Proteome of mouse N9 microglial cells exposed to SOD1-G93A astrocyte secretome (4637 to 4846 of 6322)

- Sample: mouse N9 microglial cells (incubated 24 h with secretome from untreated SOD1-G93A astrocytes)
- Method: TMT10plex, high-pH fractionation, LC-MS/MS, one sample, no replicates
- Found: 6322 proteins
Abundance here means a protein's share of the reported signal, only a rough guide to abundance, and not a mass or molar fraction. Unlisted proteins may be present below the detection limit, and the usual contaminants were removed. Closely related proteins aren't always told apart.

4637. Mediator of RNA polymerase II transcription subunit 12 (Med12); 34 ppm
4638. Tetratricopeptide repeat protein 4 (TTC4); 34 ppm
4639. E3 ubiquitin-protein ligase DZIP3 (DZIP3); 34 ppm
4640. Tudor domain-containing protein 3 (Tdrd3); 34 ppm
4641. Ribosome-recycling factor, mitochondrial (Mrrf); 34 ppm
4642. Ras-related protein Rab-13 (Rab13); 34 ppm
4643. RAB7A-interacting MON1-CCZ1 complex subunit 1 (Rimoc1); 34 ppm
4644. All trans-polyprenyl-diphosphate synthase PDSS2 (Pdss2); 34 ppm
4645. Dolichyl-diphosphooligosaccharide--protein glycosyltransferase subunit TUSC3 (Tusc3); 34 ppm
4646. Transmembrane protein 176B (Tmem176b); 33 ppm
4647. N-acylethanolamine-hydrolyzing acid amidase (Naaa); 33 ppm
4648. Sodium- and chloride-dependent creatine transporter 1 (Slc6a8); 33 ppm
4649. Volume-regulated anion channel subunit LRRC8C (Lrrc8c); 33 ppm
4650. Breakpoint cluster region protein (Bcr); 33 ppm
4651. Iron-sulfur cluster assembly 2 homolog, mitochondrial (Isca2); 33 ppm
4652. CTD nuclear envelope phosphatase 1 (Ctdnep1); 33 ppm
4653. Apolipoprotein D (Apod); 33 ppm
4654. MCG16685, isoform CRA_d (WTAP); 33 ppm
4655. Derlin-1 (Derl1); 33 ppm
4656. Beta-secretase 2 (BACE2); 33 ppm
4657. Phospholipid-transporting ATPase IF (Atp11b); 33 ppm
4658. E3 ubiquitin-protein ligase SMURF2 (Smurf2); 33 ppm
4659. Tetratricopeptide repeat protein 7A (Ttc7); 33 ppm
4660. E3 ubiquitin-protein ligase RNF149 (Rnf149); 33 ppm
4661. PSME3-interacting protein (Psme3ip1); 33 ppm
4662. WD repeat domain 59, isoform CRA_b (WDR59); 33 ppm
4663. CCR4-NOT transcription complex subunit 11 (Cnot11); 33 ppm
4664. Protein Dlg5 (DLG5); 33 ppm
4665. Follistatin-related protein 1 (Fstl1); 33 ppm
4666. DIS3-like exonuclease 1 (Dis3l); 33 ppm
4667. Transcription termination factor 2, mitochondrial (Mterf2); 33 ppm
4668. T-cell immunomodulatory protein (Itfg1); 33 ppm
4669. Transmembrane protein 87A (TMEM87A); 33 ppm
4670. Methylated-DNA--protein-cysteine methyltransferase (Mgmt); 33 ppm
4671. Trimethylguanosine synthase (Tgs1); 33 ppm
4672. RNA polymerase II elongation factor ELL (Ell); 33 ppm
4673. Phenylalanine--tRNA ligase, mitochondrial (Fars2); 33 ppm
4674. Rab-like protein 3 (Rabl3); 33 ppm
4675. Coiled-coil domain-containing protein 86 (Ccdc86); 33 ppm
4676. Gamma-glutamylcyclotransferase (Ggct); 33 ppm
4677. Ubiquitin-associated domain-containing protein 1 (Ubac1); 33 ppm
4678. Phosphatidylserine synthase 2 (Ptdss2); 33 ppm
4679. Proton-activated chloride channel (Pacc1); 33 ppm
4680. Protein NEDD1 (Nedd1); 33 ppm
4681. Cytoskeleton-associated protein 2 (Ckap2); 33 ppm
4682. DNA polymerase epsilon subunit 3 (POLE3); 33 ppm
4683. Zinc finger and BTB domain-containing protein 11 (Zbtb11); 33 ppm
4684. Protein O-mannosyl-transferase TMTC4 (Tmtc4); 33 ppm
4685. Ceramide synthase 4 (CERS4); 33 ppm
4686. MCG141091, isoform CRA_a (GM16286); 33 ppm
4687. Ribonuclease P protein subunit p40 (RPP40); 32 ppm
4688. Myeloid leukemia factor 2 (MLF2); 32 ppm
4689. Activin receptor type-1 (Acvr1); 32 ppm
4690. Zinc finger protein 865 (Znf865); 32 ppm
4691. Pirin (PIR); 32 ppm
4692. Segment polarity protein dishevelled homolog DVL-2 (Dvl2); 32 ppm
4693. Integrin beta-8 (Itgb8); 32 ppm
4694. Serum paraoxonase/arylesterase 2 (Pon2); 32 ppm
4695. Metalloproteinase inhibitor 2 (Timp2); 32 ppm
4696. Phosphofurin acidic cluster sorting protein 1 (Pacs1); 32 ppm
4697. Xyloside xylosyltransferase 1 (Xxylt1); 32 ppm
4698. Zinc finger CCHC domain-containing protein 17 (Zcchc17); 32 ppm
4699. Laminin subunit alpha-5 (Lama5); 32 ppm
4700. Erlin-1 (Erlin1); 32 ppm
4701. Glutathione S-transferase Mu 2 (Gstm2); 32 ppm
4702. Divergent protein kinase domain 2A (Dipk2a); 32 ppm
4703. Deltex 2 homolog (Drosophila), isoform CRA_b (DTX2); 32 ppm
4704. Phospholipid transfer protein C2CD2L (C2cd2l); 32 ppm
4705. Platelet-activating factor acetylhydrolase IB subunit alpha2 (Pafah1b2); 32 ppm
4706. Peroxisome biogenesis factor 2 (Pex2); 32 ppm
4707. Protein Cenpf (CENPF); 32 ppm
4708. Autophagy-related protein 9A (ATG9A); 32 ppm
4709. Kelch-like protein 22 (KLHL22); 32 ppm
4710. Protein-L-histidine N-pros-methyltransferase (Mettl9); 32 ppm
4711. KN motif and ankyrin repeat domains 1 (Kank1); 32 ppm
4712. mRNA decay activator protein ZFP36L2 (Zfp36l2); 32 ppm
4713. Trans-acting transcription factor 1 (SP1); 32 ppm
4714. Ankyrin 3, epithelial, isoform CRA_l (ANK3); 32 ppm
4715. Ferric-chelate reductase 1 (FRRS1); 32 ppm
4716. Alpha-1-syntrophin (SNTA1); 32 ppm
4717. Ubiquitin-conjugating enzyme E2 A (UBE2A); 32 ppm
4718. Docking protein 1 (Dok1); 32 ppm
4719. PEST proteolytic signal-containing nuclear protein (PCNP); 32 ppm
4720. Ras-related protein Rab-4A (Rab4a); 32 ppm
4721. Cyclin-dependent kinase 9 (Cdk9); 32 ppm
4722. Protein ZNRD2 (Znrd2); 32 ppm
4723. TBC1 domain family member 10A (Tbc1d10a); 32 ppm
4724. FERM domain-containing protein 4A (FRMD4A); 32 ppm
4725. DNA-directed RNA polymerase III subunit RPC8 (Polr3h); 32 ppm
4726. MAGUK p55 subfamily member 7 (MPP7); 32 ppm
4727. Acyl carrier protein (NDUFAB1); 32 ppm
4728. GPI alpha-1,2-mannosyltransferase 3 (Pigb); 32 ppm
4729. RAB5B, member RAS oncogene family (RAB5B); 32 ppm
4730. Transmembrane protein 160 (Tmem160); 32 ppm
4731. Membrane-associated progesterone receptor component 1 (Pgrmc1); 32 ppm
4732. RING finger and CHY zinc finger domain-containing protein 1 (Rchy1); 32 ppm
4733. Epimerase family protein SDR39U1 (Sdr39u1); 32 ppm
4734. MCG54027, isoform CRA_a (PDP1); 32 ppm
4735. Ras-related protein R-Ras (Rras); 32 ppm
4736. Haloacid dehalogenase-like hydrolase domain-containing protein 2 (Hdhd2); 32 ppm
4737. Constitutive coactivator of PPAR-gamma-like protein 2 (Fam120c); 32 ppm
4738. Protein Vezf1 (VEZF1); 32 ppm
4739. Glypican-4 (Gpc4); 32 ppm
4740. Methylenetetrahydrofolate reductase (NADPH) (Mthfr); 32 ppm
4741. Glucocorticoid modulatory element-binding protein 2 (GMEB2); 32 ppm
4742. SKA complex subunit 1 (Ska1); 32 ppm
4743. tRNA (guanosine(18)-2'-O)-methyltransferase TARBP1 (Tarbp1); 32 ppm
4744. N-acylneuraminate-9-phosphatase (Nanp); 32 ppm
4745. Adenosine 3'-phospho 5'-phosphosulfate transporter 1 (Slc35b2); 32 ppm
4746. Sphingosine kinase 2 (SPHK2); 32 ppm
4747. Tyrosine-protein kinase Fyn (Fyn); 31 ppm
4748. Protein Ifit3b (Ifit3b); 31 ppm
4749. Exopolyphosphatase PRUNE1 (Prune1); 31 ppm
4750. Huntingtin-interacting protein K (Hypk); 31 ppm
4751. Transcription initiation factor TFIID subunit 1 (TAF1); 31 ppm
4752. Reticulophagy regulator 3 (Retreg3); 31 ppm
4753. NLR family member X1 (Nlrx1); 31 ppm
4754. Serine/threonine-protein kinase VRK2 (Vrk2); 31 ppm
4755. Gamma-glutamyl hydrolase (Ggh); 31 ppm
4756. tRNA methyltransferase 10 homolog A (TRMT10A); 31 ppm
4757. Hyccin (FAM126A); 31 ppm
4758. 5'-AMP-activated protein kinase subunit gamma-2 (Prkag2); 31 ppm
4759. Lysine-specific demethylase 5C (Kdm5c); 31 ppm
4760. Calcipressin-1 (Rcan1); 31 ppm
4761. Ubiquitin-fold modifier 1 (UFM1); 31 ppm
4762. Large ribosomal subunit protein mL48 (Mrpl48); 31 ppm
4763. RING finger protein unkempt homolog (Unk); 31 ppm
4764. Protein NDRG2 (Ndrg2); 31 ppm
4765. Mitochondrial import inner membrane translocase subunit Tim29 (Timm29); 31 ppm
4766. TRIO and F-actin-binding protein (Triobp); 31 ppm
4767. NADH dehydrogenase (ubiquinone) complex I, assembly factor 6 (Ndufaf6); 31 ppm
4768. Carbonic anhydrase 5B, mitochondrial (Ca5b); 31 ppm
4769. Cytochrome c oxidase assembly factor 5 (Coa5); 31 ppm
4770. PH domain leucine-rich repeat-containing protein phosphatase 1 (Phlpp1); 31 ppm
4771. Erythroid differentiation-related factor 1 (EDRF1); 31 ppm
4772. Protein Dr1 (Dr1); 31 ppm
4773. Methionine sulfoxide reductase B3 (MSRB3); 31 ppm
4774. Ragulator complex protein LAMTOR5 (Lamtor5); 31 ppm
4775. Hydroxylysine kinase (Hykk); 31 ppm
4776. Kinesin-like protein KIF22 (Kif22); 31 ppm
4777. Claudin domain-containing protein 1 (CLDND1); 31 ppm
4778. Histone-lysine N-methyltransferase SUV39H1 (Suv39h1); 31 ppm
4779. AKT-interacting protein (AKTIP); 31 ppm
4780. WASH complex subunit 1 (Washc1); 31 ppm
4781. Serine/threonine-protein phosphatase 1 regulatory subunit 10 (Ppp1r10); 31 ppm
4782. Mechanosensitive cation channel TMEM63B (Tmem63b); 31 ppm
4783. Phosphatidylinositol 4-kinase type 2-beta (Pi4k2b); 31 ppm
4784. ATP-binding cassette sub-family A member 9 (Abca9); 31 ppm
4785. F-box and leucine-rich repeat protein 11 (KDM2A); 31 ppm
4786. High affinity immunoglobulin gamma Fc receptor I (Fcgr1); 31 ppm
4787. Calmodulin-lysine N-methyltransferase (Camkmt); 31 ppm
4788. Succinate dehydrogenase assembly factor 2, mitochondrial (Sdhaf2); 31 ppm
4789. Phosphatidylinositol glycan anchor biosynthesis class U protein (PIGU); 31 ppm
4790. Regulator of G-protein signaling 14 (Rgs14); 31 ppm
4791. Solute carrier family 22 member 23 (SLC22A23); 31 ppm
4792. Transmembrane protein 192 (Tmem192); 31 ppm
4793. Exocyst complex component 6B (Exoc6b); 31 ppm
4794. Cytochrome c oxidase assembly protein COX11, mitochondrial (Cox11); 31 ppm
4795. Large ribosomal subunit protein bL27m (Mrpl27); 31 ppm
4796. Mitochondrial dynamics protein MID51 (MIEF1); 31 ppm
4797. Up-regulator of cell proliferation (Urgcp); 31 ppm
4798. Zinc finger protein 668 (Znf668); 31 ppm
4799. Small G protein-signaling modulator 3 (SGSM3); 31 ppm
4800. Acyl-CoA:lysophosphatidylglycerol acyltransferase 1 (LPGAT1); 30 ppm
4801. Folliculin-interacting protein 1 (FNIP1); 30 ppm
4802. NADH dehydrogenase [ubiquinone] 1 beta subcomplex subunit 4 (Ndufb4); 30 ppm
4803. Mitochondrial peptide methionine sulfoxide reductase (Msra); 30 ppm
4804. Protein Cln6 (CLN6); 30 ppm
4805. Deoxyhypusine synthase (Dhps); 30 ppm
4806. FERM domain-containing protein 8 (Frmd8); 30 ppm
4807. WW domain-binding protein 11 (Wbp11); 30 ppm
4808. Phosphatidylinositol 3-kinase regulatory subunit beta (Pik3r2); 30 ppm
4809. Sorting nexin-14 (SNX14); 30 ppm
4810. Mitochondrial ribosome-associated GTPase 1 (Mtg1); 30 ppm
4811. Interferon-gamma-inducible GTPase Ifgge protein (IRGC1); 30 ppm
4812. Histone acetyltransferase p300 (Ep300); 30 ppm
4813. Queuine tRNA-ribosyltransferase catalytic subunit 1 (Qtrt1); 30 ppm
4814. Serine/threonine-protein kinase ULK3 (Ulk3); 30 ppm
4815. Protein C3orf33 homolog (Q8BN57); 30 ppm
4816. Breast cancer anti-estrogen resistance protein 1 (Bcar1); 30 ppm
4817. Atlastin-1 (Atl1); 30 ppm
4818. Pre-mRNA-splicing factor SYF2 (Syf2); 30 ppm
4819. Nucleoside diphosphate kinase 3 (Nme3); 30 ppm
4820. Neuron navigator 1 (Nav1); 30 ppm
4821. Membrane-bound transcription factor site-2 protease (Mbtps2); 30 ppm
4822. Coiled-coil domain-containing protein 88B (Ccdc88b); 30 ppm
4823. SH2B adapter protein 1 (Sh2b1); 30 ppm
4824. tRNA wybutosine-synthesizing protein 4 (Lcmt2); 30 ppm
4825. E3 ubiquitin-protein ligase HACE1 (Hace1); 30 ppm
4826. SHC-transforming protein 1 (Shc1); 30 ppm
4827. Arylsulfatase K (ARSK); 30 ppm
4828. DmX-like protein 2 (DMXL2); 30 ppm
4829. Galactosylgalactosylxylosylprotein 3-beta-glucuronosyltransferase 3 (B3gat3); 30 ppm
4830. Probable RNA-binding protein EIF1AD (Eif1ad); 30 ppm
4831. Protein Nbeal1 (NBEAL1); 30 ppm
4832. Inositol polyphosphate-5-phosphatase A (Inpp5a); 30 ppm
4833. Transmembrane anterior posterior transformation protein 1 (Tapt1); 30 ppm
4834. Thiopurine S-methyltransferase (TPMT); 30 ppm
4835. Protein AAR2 homolog (Aar2); 30 ppm
4836. Leucine-zipper-like transcriptional regulator 1 (LZTR1); 30 ppm
4837. Sideroflexin (SFXN2); 30 ppm
4838. Kelch-like protein 11 (Klhl11); 30 ppm
4839. Phosphodiesterase (PDE4D); 30 ppm
4840. Serine/threonine-protein kinase RIO2 (Riok2); 30 ppm
4841. Tgoln1 protein (Tgoln1); 30 ppm
4842. MKL/myocardin-like protein 1 (MKL1); 30 ppm
4843. Protein FAM114A2 (Fam114a2); 30 ppm
4844. Calcium channel flower homolog (Cacfd1); 30 ppm
4845. Microfibrillar-associated protein 1 (MFAP1); 30 ppm
4846. Protein Brpf1 (BRPF1); 30 ppm